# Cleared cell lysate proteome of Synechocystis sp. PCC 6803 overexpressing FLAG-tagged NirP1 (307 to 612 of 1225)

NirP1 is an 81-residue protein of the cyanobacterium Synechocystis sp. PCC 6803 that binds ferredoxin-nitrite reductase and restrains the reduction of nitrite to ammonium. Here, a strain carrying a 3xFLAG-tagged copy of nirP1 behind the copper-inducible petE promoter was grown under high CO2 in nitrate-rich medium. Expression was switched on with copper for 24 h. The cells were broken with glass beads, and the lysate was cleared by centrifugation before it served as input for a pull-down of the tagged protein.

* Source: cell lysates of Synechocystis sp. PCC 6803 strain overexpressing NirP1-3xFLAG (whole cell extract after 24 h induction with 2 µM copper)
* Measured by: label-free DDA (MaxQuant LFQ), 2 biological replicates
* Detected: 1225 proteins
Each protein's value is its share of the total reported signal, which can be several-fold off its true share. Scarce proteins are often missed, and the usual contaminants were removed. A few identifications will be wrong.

| rank | id | protein | amount (%) | found in |
| --- | --- | --- | --- | --- |
| 307 | sll0227 | Probable peptidyl-prolyl cis-trans isomerase sll0227 | 0.027 | 2/2 |
| 308 | pheS | Phenylalanine--tRNA ligase alpha subunit | 0.027 | 2/2 |
| 309 | sll0320 | probable ribonuclease D | 0.027 | 2/2 |
| 310 | sll0430 | HtpG, heat shock protein 90, molecular chaperone | 0.027 | 2/2 |
| 311 | rpe | Ribulose-phosphate 3-epimerase | 0.026 | 2/2 |
| 312 | slr1513 | Membrane-associated protein slr1513 | 0.026 | 2/2 |
| 313 | slr1859 | anti-sigma f factor antagonist | 0.026 | 2/2 |
| 314 | rplJ | Large ribosomal subunit protein uL10 | 0.026 | 2/2 |
| 315 | slr0161 | twitching motility protein PilT | 0.026 | 2/2 |
| 316 | sll1641 | glutamate decarboxylase | 0.026 | 2/2 |
| 317 | psb27 | Photosystem II lipoprotein Psb27 | 0.026 | 2/2 |
| 318 | sll1665 | unknown protein | 0.026 | 2/2 |
| 319 | sll1663 | phycocyanin alpha phycocyanobilin lyase related protein | 0.026 | 2/2 |
| 320 | slr1161 | Slr1161 protein | 0.026 | 2/2 |
| 321 | aroC | Chorismate synthase | 0.026 | 2/2 |
| 322 | sll1188 | Sll1188 protein | 0.026 | 2/2 |
| 323 | sll1218 | hypothetical protein YCF39 | 0.026 | 2/2 |
| 324 | sll0180 | Sll0180 protein | 0.026 | 2/2 |
| 325 | ccmK4 | Carboxysome shell protein CcmK4 | 0.025 | 2/2 |
| 326 | rps1b | Small ribosomal subunit protein bS1B | 0.025 | 2/2 |
| 327 | atpH | ATP synthase subunit delta | 0.025 | 2/2 |
| 328 | nusG | Transcription termination/antitermination protein NusG | 0.025 | 2/2 |
| 329 | sll1863 | unknown protein | 0.025 | 2/2 |
| 330 | sll0982 | Uncharacterized thylakoid-associated protein sll0982 | 0.025 | 2/2 |
| 331 | trpE | Anthranilate synthase component 1 | 0.025 | 2/2 |
| 332 | glmS | Glutamine--fructose-6-phosphate aminotransferase [isomerizing] | 0.025 | 2/2 |
| 333 | sll0588 | unknown protein | 0.025 | 2/2 |
| 334 | slr0942 | Aldo/keto reductase slr0942 | 0.025 | 2/2 |
| 335 | glyQ | Glycine--tRNA ligase alpha subunit | 0.024 | 2/2 |
| 336 | argB | Acetylglutamate kinase | 0.024 | 2/2 |
| 337 | upp | Uracil phosphoribosyltransferase | 0.024 | 2/2 |
| 338 | dnaK3 | Chaperone protein dnaK3 | 0.024 | 2/2 |
| 339 | slr1617 | similar to UDP-glucose 4-epimerase | 0.024 | 2/2 |
| 340 | slr1166 | UDP-glucose:tetrahydrobiopterin glucosyltransferase | 0.024 | 2/2 |
| 341 | sll1533 | twitching mobility protein | 0.024 | 2/2 |
| 342 | sll1654 | Universal stress protein Sll1654 | 0.024 | 2/2 |
| 343 | rpsT | Small ribosomal subunit protein bS20 | 0.024 | 2/2 |
| 344 | slr1944 | periplasmic protein, function unknown | 0.024 | 2/2 |
| 345 | slr0876 | Slr0876 protein | 0.024 | 2/2 |
| 346 | ssr1600 | similar to anti-sigma f factor antagonist | 0.023 | 2/2 |
| 347 | rpmA | Large ribosomal subunit protein bL27 | 0.023 | 2/2 |
| 348 | hemF | Oxygen-dependent coproporphyrinogen-III oxidase | 0.023 | 2/2 |
| 349 | sll1561 | proline oxidase | 0.023 | 2/2 |
| 350 | leuS | Leucine--tRNA ligase | 0.023 | 2/2 |
| 351 | argH | Argininosuccinate lyase | 0.023 | 2/2 |
| 352 | pyrR | Bifunctional protein PyrR | 0.023 | 2/2 |
| 353 | argZ | Bifunctional arginine dihydrolase/ornithine cyclodeaminase ArgZ | 0.023 | 2/2 |
| 354 | dapB | 4-hydroxy-tetrahydrodipicolinate reductase | 0.023 | 2/2 |
| 355 | sll1825 | Aklaviketone reductase | 0.023 | 2/2 |
| 356 | pyrG | CTP synthase | 0.023 | 2/2 |
| 357 | sll1305 | probable hydrolase | 0.022 | 2/2 |
| 358 | sll0103 | Uncharacterized protein sll0103 | 0.022 | 2/2 |
| 359 | topA | DNA topoisomerase 1 | 0.022 | 2/2 |
| 360 | gltX | Glutamate--tRNA ligase | 0.022 | 2/2 |
| 361 | slr0670 | Slr0670 protein | 0.022 | 2/2 |
| 362 | slr1124 | phosphoglycerate mutase | 0.022 | 2/2 |
| 363 | chlP | Geranylgeranyl diphosphate reductase | 0.022 | 2/2 |
| 364 | sll1380 | periplasmic protein, function unknown | 0.022 | 2/2 |
| 365 | slr1763 | probable methyltransferase | 0.021 | 2/2 |
| 366 | sll0518 | unknown protein | 0.021 | 2/2 |
| 367 | slr1233 | succinate dehydrogenase flavoprotein subunit | 0.021 | 2/2 |
| 368 | slr1854 | unknown protein | 0.021 | 2/2 |
| 369 | rpsN | Small ribosomal subunit protein uS14 | 0.021 | 2/2 |
| 370 | slr0073 | two-component sensor histidine kinase | 0.021 | 2/2 |
| 371 | sll1021 | Flotillin family inner membrane protein sll1021 | 0.021 | 2/2 |
| 372 | slr1273 | Slr1273 protein | 0.021 | 2/2 |
| 373 | metH | Methionine synthase | 0.021 | 2/2 |
| 374 | sll1221 | diaphorase subunit of the bidirectional hydrogenase | 0.021 | 2/2 |
| 375 | serS | Serine--tRNA ligase | 0.021 | 2/2 |
| 376 | sll0712 | cysteine synthase | 0.021 | 2/2 |
| 377 | dnaN | Beta sliding clamp | 0.021 | 2/2 |
| 378 | sll0335 | Uncharacterized protein sll0335 | 0.021 | 2/2 |
| 379 | futA2 | Iron uptake protein A2 | 0.02 | 2/2 |
| 380 | slr1857 | isoamylase | 0.02 | 2/2 |
| 381 | slr0058 | Slr0058 protein | 0.02 | 2/2 |
| 382 | phaA | Acetyl-CoA acetyltransferase | 0.02 | 2/2 |
| 383 | asnS | Asparagine--tRNA ligase | 0.02 | 2/2 |
| 384 | sll0173 | virginiamycin B hydrolase, periplasmic protein | 0.02 | 2/2 |
| 385 | gabD | Probable succinate-semialdehyde dehydrogenase [NADP(+)] | 0.02 | 2/2 |
| 386 | ribH | 6,7-dimethyl-8-ribityllumazine synthase | 0.02 | 2/2 |
| 387 | crtQ | Zeta-carotene desaturase | 0.02 | 2/2 |
| 388 | ndhK1 | NAD(P)H-quinone oxidoreductase subunit K 1 | 0.019 | 2/2 |
| 389 | slr0600 | NADP-thioredoxin reductase | 0.019 | 2/2 |
| 390 | asd | Aspartate-semialdehyde dehydrogenase | 0.019 | 2/2 |
| 391 | slr1140 | DegT/DnrJ/EryC1/StrS family protein | 0.019 | 2/2 |
| 392 | bfrB | Bacterioferritin BfrB | 0.019 | 2/2 |
| 393 | infB | Translation initiation factor IF-2 | 0.019 | 2/2 |
| 394 | slr0049 | Carboxyaminopropylagmatine dehydrogenase | 0.019 | 2/2 |
| 395 | recA | Protein RecA | 0.018 | 2/2 |
| 396 | sll0274 | Sll0274 protein | 0.018 | 2/2 |
| 397 | ssl2781 | Ssl2781 protein | 0.018 | 2/2 |
| 398 | sll1314 | putative C4-dicarboxylase binding protein, periplasmic protein | 0.018 | 2/2 |
| 399 | sll0783 | unknown protein | 0.018 | 2/2 |
| 400 | slr1220 | Slr1220 protein | 0.018 | 2/2 |
| 401 | sll1343 | aminopeptidase | 0.018 | 2/2 |
| 402 | sll0314 | periplasmic protein, function unknown | 0.018 | 2/2 |
| 403 | slr0605 | Slr0605 protein | 0.018 | 2/2 |
| 404 | ssl2296 | Putative pterin-4-alpha-carbinolamine dehydratase | 0.018 | 2/2 |
| 405 | slr1223 | Epimerase family protein slr1223 | 0.018 | 2/2 |
| 406 | ssl0352 | Ssl0352 protein | 0.017 | 2/2 |
| 407 | slr0149 | Slr0149 protein | 0.017 | 2/2 |
| 408 | leuC | 3-isopropylmalate dehydratase large subunit | 0.017 | 2/2 |
| 409 | cysC | Probable adenylyl-sulfate kinase | 0.017 | 2/2 |
| 410 | clpB2 | Chaperone protein ClpB 2 | 0.017 | 2/2 |
| 411 | sll1298 | Putative carboxymethylenebutenolidase | 0.017 | 2/2 |
| 412 | ftsH3 | ATP-dependent zinc metalloprotease FtsH 3 | 0.017 | 2/2 |
| 413 | gcvH | Glycine cleavage system H protein | 0.017 | 2/2 |
| 414 | sll0553 | Sll0553 protein | 0.017 | 2/2 |
| 415 | sll0067 | glutathione S-transferase | 0.017 | 2/2 |
| 416 | ssl2874 | Putative regulatory protein ssl2874 | 0.017 | 2/2 |
| 417 | nrtB | Nitrate import permease protein NrtB | 0.017 | 2/2 |
| 418 | rnj | Ribonuclease J | 0.017 | 2/2 |
| 419 | sll1089 | periplasmic protein, function unknown | 0.017 | 2/2 |
| 420 | slr5119 | Slr5119 protein | 0.017 | 2/2 |
| 421 | slr0039 | Uncharacterized protein slr0039 | 0.016 | 2/2 |
| 422 | slr1909 | two-component response regulator NarL subfamily | 0.016 | 2/2 |
| 423 | ycf4 | Photosystem I assembly protein Ycf4 | 0.016 | 2/2 |
| 424 | sll1483 | Protein sll1483 | 0.016 | 2/2 |
| 425 | ftsZ | Cell division protein FtsZ | 0.016 | 2/2 |
| 426 | sll0781 | Sll0781 protein | 0.016 | 2/2 |
| 427 | sll0601 | Deaminated glutathione amidase | 0.016 | 2/2 |
| 428 | proC | Pyrroline-5-carboxylate reductase | 0.016 | 2/2 |
| 429 | slr1615 | perosamine synthetase | 0.016 | 2/2 |
| 430 | rplP | Large ribosomal subunit protein uL16 | 0.016 | 2/2 |
| 431 | slr1139 | Thioredoxin-like protein slr1139 | 0.016 | 2/2 |
| 432 | slr2024 | two-component response regulator CheY subfamily | 0.016 | 2/2 |
| 433 | sll1771 | protein serin-threonin phosphatase | 0.016 | 2/2 |
| 434 | ycf48 | Photosystem II assembly lipoprotein Ycf48 | 0.015 | 2/2 |
| 435 | slr1234 | Uncharacterized HIT-like protein slr1234 | 0.015 | 2/2 |
| 436 | slr1342 | Slr1342 protein | 0.015 | 2/2 |
| 437 | moeA | Molybdopterin molybdenumtransferase | 0.015 | 2/2 |
| 438 | slr0624 | UDP-N-acetylglucosamine 2-epimerase | 0.015 | 2/2 |
| 439 | folD | Bifunctional protein FolD | 0.015 | 2/2 |
| 440 | slr0721 | malic enzyme | 0.015 | 2/2 |
| 441 | sll1783 | Uncharacterized protein sll1783 | 0.015 | 2/2 |
| 442 | sll0872 | unknown protein | 0.015 | 2/2 |
| 443 | sll0680 | phosphate-binding periplasmic protein precursor (PBP) | 0.015 | 2/2 |
| 444 | ilvH | Acetolactate synthase small subunit | 0.015 | 2/2 |
| 445 | gatC | Glutamyl-tRNA(Gln) amidotransferase subunit C | 0.015 | 2/2 |
| 446 | slr0442 | unknown protein | 0.015 | 2/2 |
| 447 | murE | UDP-N-acetylmuramoyl-L-alanyl-D-glutamate--2,6-diaminopimelate ligase | 0.015 | 2/2 |
| 448 | slr0148 | Ferredoxin | 0.015 | 2/2 |
| 449 | gshB | Glutathione synthetase | 0.015 | 2/2 |
| 450 | rre1 | Response regulator Rre1 | 0.015 | 2/2 |
| 451 | slr1103 | Slr1103 protein | 0.015 | 2/2 |
| 452 | ftsH2 | ATP-dependent zinc metalloprotease FtsH 2 | 0.015 | 2/2 |
| 453 | ndhJ | NAD(P)H-quinone oxidoreductase subunit J | 0.015 | 2/2 |
| 454 | sll5034 | Sll5034 protein | 0.014 | 2/2 |
| 455 | slr1106 | prohibitin | 0.014 | 2/2 |
| 456 | purF | Amidophosphoribosyltransferase | 0.014 | 2/2 |
| 457 | gpx1 | Hydroperoxy fatty acid reductase gpx1 | 0.014 | 2/2 |
| 458 | sll0039 | positive phototaxis protein, two-component response regulator CheY subfamily | 0.014 | 2/2 |
| 459 | slr1853 | carboxymuconolactone decarboxylase | 0.014 | 2/2 |
| 460 | frmA | S-(hydroxymethyl)glutathione dehydrogenase | 0.014 | 2/2 |
| 461 | slr1042 | two-component response regulator CheY subfamily | 0.014 | 2/2 |
| 462 | ssr2857 | mercuric transport protein periplasmic component precursor | 0.014 | 2/2 |
| 463 | kaiC3 | Circadian clock protein KaiC3 | 0.014 | 2/2 |
| 464 | thrC | Threonine synthase | 0.014 | 2/2 |
| 465 | pdxJ | Pyridoxine 5'-phosphate synthase | 0.014 | 2/2 |
| 466 | slr1590 | Slr1590 protein | 0.014 | 2/2 |
| 467 | sll0830 | Elongation factor G-like protein | 0.013 | 2/2 |
| 468 | sll0048 | unknown protein | 0.013 | 2/2 |
| 469 | sll1961 | Sll1961 protein | 0.013 | 2/2 |
| 470 | murF | UDP-N-acetylmuramoyl-tripeptide--D-alanyl-D-alanine ligase | 0.013 | 2/2 |
| 471 | sll1049 | Sll1049 protein | 0.013 | 2/2 |
| 472 | thiC | Phosphomethylpyrimidine synthase | 0.013 | 2/2 |
| 473 | lysS | Lysine--tRNA ligase | 0.013 | 2/2 |
| 474 | slr2005 | periplasmic protein, function unknown | 0.013 | 2/2 |
| 475 | slr0559 | periplasmic binding protein of ABC transporter for natural amino acids | 0.013 | 2/2 |
| 476 | sll0006 | putative aminotransferase | 0.013 | 2/2 |
| 477 | slr0809 | dTDP-glucose 4,6-dehydratase | 0.013 | 2/2 |
| 478 | guaA | GMP synthase [glutamine-hydrolyzing] | 0.013 | 2/2 |
| 479 | slr1610 | putative C-3 methyl transferase | 0.013 | 2/2 |
| 480 | sll1688 | threonine synthase | 0.013 | 2/2 |
| 481 | alaS | Alanine--tRNA ligase | 0.013 | 2/2 |
| 482 | sll1270 | periplasmic substrate-binding and integral membrane protein of the ABC-type Bgt permease for basic amino acids and glutamine BgtB | 0.013 | 2/2 |
| 483 | slr1470 | Slr1470 protein | 0.013 | 2/2 |
| 484 | atpB | ATP synthase subunit a | 0.013 | 2/2 |
| 485 | yidC | Membrane protein insertase YidC | 0.013 | 2/2 |
| 486 | slr0659 | oligopeptidase A | 0.013 | 2/2 |
| 487 | ppk | Polyphosphate kinase | 0.012 | 2/2 |
| 488 | slr0038 | Slr0038 protein | 0.012 | 2/2 |
| 489 | slr1076 | probable glycosyltransferase | 0.012 | 2/2 |
| 490 | sll1625 | succinate dehydrogenase iron- sulphur protein subunit | 0.012 | 2/2 |
| 491 | slr1274 | probable fimbrial assembly protein PilM, required for motility | 0.012 | 2/2 |
| 492 | futA1 | Iron uptake protein A1 | 0.012 | 2/2 |
| 493 | sll0422 | Isoaspartyl peptidase/L-asparaginase | 0.012 | 2/2 |
| 494 | sll1652 | Sll1652 protein | 0.012 | 1/2 |
| 495 | sll1979 | Sll1979 protein | 0.012 | 2/2 |
| 496 | sll0446 | unknown protein | 0.012 | 2/2 |
| 497 | slr1334 | phosphoglucomutase/phosphomannomutase | 0.012 | 2/2 |
| 498 | psb34 | Photosystem II assembly protein Psb34 | 0.012 | 2/2 |
| 499 | sll0041 | Putative methyl-accepting chemotaxis protein sll0041 | 0.012 | 2/2 |
| 500 | sll0108 | Putative ammonium transporter sll0108 | 0.012 | 2/2 |
| 501 | dxs | 1-deoxy-D-xylulose-5-phosphate synthase | 0.012 | 2/2 |
| 502 | ssl1972 | UPF0367 protein ssl1972 | 0.011 | 2/2 |
| 503 | slr0435 | biotin carboxyl carrier protein of acetyl-CoA carboxylase | 0.011 | 2/2 |
| 504 | minD | Septum site-determining protein MinD | 0.011 | 2/2 |
| 505 | slr1612 | Slr1612 protein | 0.011 | 2/2 |
| 506 | purD | Phosphoribosylamine--glycine ligase | 0.011 | 2/2 |
| 507 | slr7024 | Slr7024 protein | 0.011 | 2/2 |
| 508 | slr0645 | Slr0645 protein | 0.011 | 2/2 |
| 509 | ndhM | NAD(P)H-quinone oxidoreductase subunit M | 0.011 | 2/2 |
| 510 | slr1735 | ATP-binding subunit of the ABC-type Bgt permease for basic amino acids and glutamine | 0.011 | 2/2 |
| 511 | glmU | Bifunctional protein GlmU | 0.011 | 2/2 |
| 512 | sll0293 | unknown protein | 0.011 | 2/2 |
| 513 | slr1970 | Slr1970 protein | 0.011 | 2/2 |
| 514 | sll5080 | non-heme chloroperoxidase | 0.011 | 2/2 |
| 515 | slr0909 | unknown protein | 0.011 | 2/2 |
| 516 | pds | Phytoene dehydrogenase | 0.011 | 2/2 |
| 517 | slr0635 | Slr0635 protein | 0.011 | 2/2 |
| 518 | sll1294 | methyl-accepting chemotaxis protein | 0.011 | 2/2 |
| 519 | fur | Ferric uptake regulation protein | 0.011 | 2/2 |
| 520 | trpA | Tryptophan synthase alpha chain | 0.011 | 2/2 |
| 521 | slr0650 | Slr0650 protein | 0.011 | 2/2 |
| 522 | narB | Nitrate reductase | 0.011 | 2/2 |
| 523 | sll1053 | Sll1053 protein | 0.011 | 2/2 |
| 524 | trpS | Tryptophan--tRNA ligase | 0.011 | 2/2 |
| 525 | cphB | Cyanophycinase | 0.011 | 2/2 |
| 526 | ccmL | Carboxysome shell vertex protein CcmL | 0.011 | 2/2 |
| 527 | msrA1 | Peptide methionine sulfoxide reductase MsrA 1 | 0.011 | 2/2 |
| 528 | purM | Phosphoribosylformylglycinamidine cyclo-ligase | 0.011 | 2/2 |
| 529 | slr0051 | periplasmic beta-type carbonic anhydrase | 0.011 | 2/2 |
| 530 | slr0583 | similar to GDP-fucose synthetase | 0.01 | 2/2 |
| 531 | slr1772 | probable hydrolase, periplasmic protein | 0.01 | 2/2 |
| 532 | dapA | 4-hydroxy-tetrahydrodipicolinate synthase | 0.01 | 2/2 |
| 533 | prs | Ribose-phosphate pyrophosphokinase | 0.01 | 2/2 |
| 534 | sll0596 | Sll0596 protein | 0.01 | 2/2 |
| 535 | slr0151 | unknown protein | 0.01 | 2/2 |
| 536 | slr2070 | Slr2070 protein | 0.01 | 2/2 |
| 537 | sepF | Cell division protein SepF | 0.01 | 2/2 |
| 538 | carA | Carbamoyl phosphate synthase small chain | 0.01 | 2/2 |
| 539 | cpcS2 | Chromophore lyase CpcS/CpeS 2 | 0.01 | 2/2 |
| 540 | mtnA | Methylthioribose-1-phosphate isomerase | 0.01 | 2/2 |
| 541 | sll0997 | Probable thylakoid lumen protein sll0997 | 0.0099 | 2/2 |
| 542 | slr0606 | Slr0606 protein | 0.0099 | 2/2 |
| 543 | slr1160 | periplasmic protein, function unknown | 0.0099 | 2/2 |
| 544 | sll1306 | periplasmic protein, function unknown | 0.0099 | 2/2 |
| 545 | sll0245 | probable GTP binding protein | 0.0098 | 2/2 |
| 546 | sll1292 | two-component response regulator CheY subfamily | 0.0098 | 2/2 |
| 547 | sll0038 | positive phototaxis protein, two-component response regulator PatA subfamily | 0.0098 | 2/2 |
| 548 | sll1127 | 1,4-dihydroxy-2-naphthoate synthase | 0.0098 | 2/2 |
| 549 | slr0609 | 47 kD protein | 0.0097 | 2/2 |
| 550 | psbP | CyanoP | 0.0097 | 2/2 |
| 551 | rplT | Large ribosomal subunit protein bL20 | 0.0097 | 2/2 |
| 552 | sll0136 | aminopeptidase P | 0.0097 | 2/2 |
| 553 | leuA | 2-isopropylmalate synthase | 0.0096 | 2/2 |
| 554 | rpoZ | DNA-directed RNA polymerase subunit omega | 0.0096 | 2/2 |
| 555 | thf1 | Protein Thf1 | 0.0096 | 2/2 |
| 556 | slr1409 | WD repeat-containing protein slr1409 | 0.0095 | 2/2 |
| 557 | slr1616 | unknown protein | 0.0095 | 2/2 |
| 558 | purQ | Phosphoribosylformylglycinamidine synthase subunit PurQ | 0.0095 | 2/2 |
| 559 | gdhA | NADP-specific glutamate dehydrogenase | 0.0095 | 2/2 |
| 560 | slr1299 | UDP-glucose dehydrogenase | 0.0095 | 2/2 |
| 561 | pdxH | Pyridoxine/pyridoxamine 5'-phosphate oxidase | 0.0095 | 2/2 |
| 562 | proA2 | Gamma-glutamyl phosphate reductase 2 | 0.0094 | 2/2 |
| 563 | flpA | Protein FLAP1 homolog A | 0.0094 | 2/2 |
| 564 | ndhN | NAD(P)H-quinone oxidoreductase subunit N | 0.0094 | 2/2 |
| 565 | ftrV | Ferredoxin-thioredoxin reductase, variable chain | 0.0094 | 2/2 |
| 566 | slr0013 | Slr0013 protein | 0.0094 | 2/2 |
| 567 | slr1535 | Slr1535 protein | 0.0093 | 2/2 |
| 568 | dnaJ1 | Chaperone protein DnaJ 1 | 0.0093 | 2/2 |
| 569 | sll1735 | Uncharacterized protein sll1735 | 0.0092 | 2/2 |
| 570 | sll0837 | periplasmic protein, function unknown | 0.0092 | 2/2 |
| 571 | sll0172 | periplasmic protein, function unknown | 0.0092 | 2/2 |
| 572 | sll0064 | periplasmic protein, putative polar amino acid transport system substrate-binding protein | 0.0091 | 2/2 |
| 573 | ssl0242 | Ssl0242 protein | 0.009 | 2/2 |
| 574 | slr2072 | L-threonine deaminase | 0.009 | 2/2 |
| 575 | slr0447 | periplasmic protein, ABC-type urea transport system substrate-binding protein | 0.0089 | 2/2 |
| 576 | slr0731 | Slr0731 protein | 0.0089 | 2/2 |
| 577 | sll1775 | Sll1775 protein | 0.0089 | 2/2 |
| 578 | slr1410 | Uncharacterized WD repeat-containing protein slr1410 | 0.0089 | 2/2 |
| 579 | hisC | Histidinol-phosphate aminotransferase | 0.0089 | 2/2 |
| 580 | hemA | Glutamyl-tRNA reductase | 0.0088 | 2/2 |
| 581 | ssr3122 | Uncharacterized protein ssr3122 | 0.0087 | 2/2 |
| 582 | purE | N5-carboxyaminoimidazole ribonucleotide mutase | 0.0087 | 2/2 |
| 583 | ureC | Urease subunit alpha | 0.0086 | 2/2 |
| 584 | prfA | Peptide chain release factor 1 | 0.0086 | 2/2 |
| 585 | tyrS | Tyrosine--tRNA ligase | 0.0086 | 2/2 |
| 586 | slr1856 | phosphoprotein substrate of icfG gene cluster | 0.0085 | 2/2 |
| 587 | hemH | Ferrochelatase | 0.0085 | 2/2 |
| 588 | pyrH | Uridylate kinase | 0.0084 | 2/2 |
| 589 | sll0602 | Sll0602 protein | 0.0084 | 2/2 |
| 590 | slr1877 | 2-hydroxyhepta-2,4-diene-1,7-dioate isomerase | 0.0084 | 2/2 |
| 591 | ssl1918 | Ssl1918 protein | 0.0083 | 2/2 |
| 592 | dxr | 1-deoxy-D-xylulose 5-phosphate reductoisomerase | 0.0083 | 2/2 |
| 593 | slr1926 | Slr1926 protein | 0.0083 | 2/2 |
| 594 | ssr3341 | Ssr3341 protein | 0.0083 | 2/2 |
| 595 | slr0962 | unknown protein | 0.0083 | 2/2 |
| 596 | slr0821 | Putative sulfur carrier protein slr0821 | 0.0083 | 2/2 |
| 597 | gloA | Probable lactoylglutathione lyase | 0.0082 | 2/2 |
| 598 | slr1044 | methyl-accepting chemotaxis protein, required for the biogenesis of thick pilli | 0.0081 | 2/2 |
| 599 | slr2144 | periplasmic protein, function unknown | 0.0081 | 2/2 |
| 600 | proA1 | Gamma-glutamyl phosphate reductase 1 | 0.0081 | 2/2 |
| 601 | fabD | Malonyl CoA-acyl carrier protein transacylase | 0.0081 | 2/2 |
| 602 | rbcR | Probable RuBisCO transcriptional regulator | 0.008 | 2/2 |
| 603 | sll0755 | Putative peroxiredoxin sll0755 | 0.008 | 2/2 |
| 604 | slr0147 | Slr0147 protein | 0.0078 | 2/2 |
| 605 | infC | Translation initiation factor IF-3 | 0.0078 | 2/2 |
| 606 | kaiC1 | Circadian clock oscillator protein KaiC 1 | 0.0078 | 2/2 |
| 607 | ntcA | Global nitrogen regulator | 0.0078 | 2/2 |
| 608 | slr0869 | Slr0869 protein | 0.0078 | 2/2 |
| 609 | anmK | Anhydro-N-acetylmuramic acid kinase | 0.0077 | 2/2 |
| 610 | slr1744 | N-acetylmuramoyl-L-alanine amidase, periplasmic protein | 0.0077 | 2/2 |
| 611 | sll1545 | glutathione S-transferase | 0.0077 | 2/2 |
| 612 | gpsA | Glycerol-3-phosphate dehydrogenase [NAD(P)+] | 0.0077 | 2/2 |